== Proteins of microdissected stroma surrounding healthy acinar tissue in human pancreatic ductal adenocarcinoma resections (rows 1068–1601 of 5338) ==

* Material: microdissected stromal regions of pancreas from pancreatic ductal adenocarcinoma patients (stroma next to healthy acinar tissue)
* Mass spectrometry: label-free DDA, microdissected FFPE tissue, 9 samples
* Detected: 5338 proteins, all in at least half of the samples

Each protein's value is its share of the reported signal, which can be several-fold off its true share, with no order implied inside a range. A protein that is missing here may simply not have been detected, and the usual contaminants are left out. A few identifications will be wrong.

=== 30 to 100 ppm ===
* ABCC3
* ABCF1
* ABI3BP
* ACBD3
* ACOT2
* ACOT9
* ACP1
* ACP2
* ACSL1
* ACSS1
* ACTR1A
* ADA2
* ADK
* ADPRS
* AFM
* AGL
* AIMP1
* AK4
* AKR1C3
* AKR7A3
* ALAD
* ALDH1B1
* ALDH4A1
* ALYREF
* AMPD2
* ANK3
* ANKFY1
* ANP32A
* AOX1
* AP1M2
* AP3D1
* APOC1
* AQR
* ARFGEF1
* ARG1
* ARMCX3
* ASL
* ASS1
* ATP2A3
* ATP2B4
* ATP5F1D
* ATP6V1E1
* B3GALT5
* BAX
* BCKDHA
* BDH2
* BLVRA
* BPIFB1
* BRIX1
* BRK1
* BUB3
* BZW1
* C11orf54
* C1QBP
* C1QC
* C1R
* C6
* C8G
* CACYBP
* CAD
* CAMK2D
* CAPZA2
* CASK
* CASP3
* CAVIN2
* CBX3
* CC2D1A
* CCDC47
* CD163
* CD2AP
* CD44
* CD59
* CD68
* CD74
* CDC42BPB
* CDC5L
* CDH1
* CDK5RAP3
* CELA3B
* CFI
* CGN
* CHCHD3
* CHD4
* CHGA
* CHMP5
* CILP
* CILP2
* CLEC11A
* CLINT1
* CLPS
* CLTB
* CMBL
* CNOT1
* CNP
* COL5A1
* COMMD2
* COPE
* COPS4
* CORO7
* COX5B
* CPB2
* CPT2
* CPVL
* CRAT
* CRIP2
* CSDE1
* CSNK1A1
* CTRL
* CTSC
* CUL3
* CYB5A
* CYB5B
* CYB5R1
* CYCS
* CYGB
* DAZAP1
* DBNL
* DCXR
* DDAH1
* DDT
* DDX19B
* DDX21
* DDX46
* DHRS2
* DIAPH1
* DLAT
* DNAJB11
* DNM1L
* DPEP1
* DPP7
* DTYMK
* DYNC1I2
* DYNLL2
* ECHS1
* EI24
* EIF2A
* EIF3B
* EIF3C
* EIF3D
* EIF3F
* EIF3H
* EIF4G2
* EIF4H
* ELAVL1
* EMD
* EML2
* EPB41L3
* EPDR1
* ERP27
* ERP29
* EVPL
* EXOC4
* EXOC5
* F12
* FABP5
* FARP1
* FGD2
* FHL1
* FHL2
* FKBP10
* FKBP3
* FKBP4
* FKBP9
* FLII
* FUBP1
* FYCO1
* G3BP1
* GALK1
* GALNT2
* GCA
* GET3
* GFUS
* GLRX3
* GMFB
* GMPPB
* GNA13
* GNAS
* GNB2
* GNPDA1
* GNS
* GOLM1
* GOLPH3L
* GORASP2
* GPD2
* GPS1
* GRB2
* GSDMA
* GSS
* GSTK1
* GTF2B
* GTF2I
* GUSB
* H2BC26
* HACD3
* HADH
* HCLS1
* HDAC6
* HDGFL3
* HEXA
* HGS
* HIBCH
* HINT1
* HIP1
* HK2
* HLA-B
* HLA-DQB1
* HMGB2
* HNRNPAB
* HNRNPDL
* HNRNPH3
* HNRNPUL1
* HSD17B11
* HSPA12A
* HSPA12B
* IGHG2
* IGHV1-69
* IGHV3-64D
* IGKV2D-24
* IGLV3-9
* IMPDH2
* IPO5
* IPO7
* IPO9
* IST1
* ITGA1
* ITGA3
* ITGA6
* ITGB2
* ITGB4
* ITGB5
* ITIH3
* IVD
* KHDRBS1
* KIAA1217
* LAGE3
* LAMB3
* LANCL1
* LGALS3BP
* LIMS1
* LLGL2
* LRBA
* LRG1
* LRRC47
* LRRC59
* LRRFIP1
* LTBP4
* LUC7L2
* LXN
* MACROH2A2
* MAGT1
* MAN1A1
* MAN2A1
* MANF
* MAOA
* MAP1B
* MAP2K1
* MARS1
* MAT2A
* MAT2B
* MCCC2
* MCU
* MECP2
* MESD
* MFAP5
* MGST3
* MIA2
* MLEC
* MMAA
* MNDA
* MPST
* MRC1
* MRC2
* MTA2
* MUC5B
* MYDGF
* MYO19
* MYO1B
* MYO1E
* MZB1
* NAGA
* NANS
* NAPA
* NAPRT
* NCCRP1
* NCKAP1
* NCLN
* NDRG1
* NDUFA13
* NDUFA9
* NDUFS2
* NDUFS3
* NDUFS5
* NIT1
* NME1
* NME3
* NOMO1
* NOMO2
* NOP9
* NSFL1C
* NUDT21
* NUMB
* NUP160
* NUP205
* NUP98
* OCIAD1
* OLA1
* OPA1
* OXSR1
* P4HA1
* PACSIN2
* PAICS
* PAK2
* PARP4
* PARVA
* PCBD1
* PCBP2
* PCCA
* PCK2
* PCM1
* PCMT1
* PCOLCE
* PDCD10
* PDCD4
* PDCD6
* PDGFRB
* PDHB
* PDLIM1
* PDLIM4
* PEA15
* PEPD
* PGLYRP2
* PGRMC2
* PITRM1
* PKP3
* PLD3
* PLPBP
* PLRG1
* PMPCB
* PNKP
* PNPLA2
* POLD1
* POLR2B
* PPA1
* PPA2
* PPIH
* PPM1F
* PPP3CA
* PPP3R1
* PPT1
* PREB
* PRKCD
* PRMT1
* PRPF6
* PRPS1
* PRPSAP2
* PSAT1
* PSMA2
* PSMB3
* PSMB5
* PSMB8
* PSMB9
* PSMC1
* PSMC3
* PSMC4
* PSMC6
* PSMD1
* PSMD12
* PSMD6
* PSMD7
* PSMD8
* PTGR1
* PTK7
* PTPA
* PTPN23
* PTPN6
* PUDP
* PUF60
* PURA
* QDPR
* QKI
* RAB11FIP1
* RAB21
* RAB8A
* RABEP2
* RABL3
* RANBP2
* RBM14
* RBP4
* RECQL
* REG3A
* RGN
* RHOG
* RNASE3
* RNASEH2A
* RO60
* ROCK1
* RPA1
* RPL14
* RPL18A
* RPL21
* RPL29
* RPL30
* RPL36
* RPL38
* RPS21
* RPS24
* RPS28
* RPS6KA3
* RSU1
* RTN4
* RTRAF
* RUVBL1
* SACM1L
* SAE1
* SAMM50
* SAR1A
* SARDH
* SBDS
* SCAMP3
* SCIN
* SCP2
* SEC11A
* SEC13
* SEC24C
* SEC24D
* SELENOP
* SEPSECS
* SEPTIN8
* SERBP1
* SERPINA4
* SET
* SF1
* SF3B2
* SFXN1
* SH3BGRL
* SH3GLB1
* SLC12A2
* SLC25A1
* SLC25A11
* SLC25A20
* SLC43A1
* SLC4A1
* SLK
* SMARCA5
* SMARCC2
* SNRPA1
* SNRPB
* SNRPD1
* SNRPD3
* SNTB2
* SNX1
* SNX12
* SNX6
* SOD1
* SORBS3
* SPCS2
* SPINK1
* SPON1
* SRPRA
* SRPRB
* SRRM2
* SSB
* SSBP1
* SSR1
* SSR4
* STAT6
* STT3B
* STXBP1
* SUCLA2
* SUMF2
* SUN1
* SUSD2
* SVIL
* SWAP70
* SYCN
* SYNGR2
* TAF15
* TAPBP
* TBC1D2
* TBCA
* TBCB
* TBL2
* TCEA1
* TCERG1
* TEP1
* TES
* TFG
* THBS4
* TIAL1
* TINAGL1
* TJP2
* TLN2
* TM9SF2
* TM9SF4
* TMED10
* TMED4
* TMEM109
* TMEM119
* TMEM41B
* TMX1
* TNPO1
* TOM1
* TOMM70
* TOR1AIP1
* TPD52L2
* TPP2
* TRA2B
* TRIM25
* TSN
* TST
* TTLL12
* TWF2
* TXNRD1
* UBA2
* UBE2I
* UBE2N
* UMPS
* USP14
* USP9X
* VAC14
* VAPA
* VASP
* VDAC3
* VIL1
* VILL
* VPS13C
* VPS16
* VPS26A
* VPS35L
* VWA5A
* VWF
* WARS1
* XPNPEP1
* YES1